## Rattus norvegicus Taz, Tafazzin

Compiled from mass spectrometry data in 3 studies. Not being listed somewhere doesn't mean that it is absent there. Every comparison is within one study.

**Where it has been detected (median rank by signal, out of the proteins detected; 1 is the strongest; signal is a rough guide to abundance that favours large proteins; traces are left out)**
heart [no. 3200 of 6700 (1 study)]
left ventricle [no. 3700 of 5400 (1 study)]

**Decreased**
membrane-enriched fraction of rat L6 myoblast cell line differentiated into myotubes | 7-day myotubes vs undifferentiated myoblasts | 1.8× (n=3)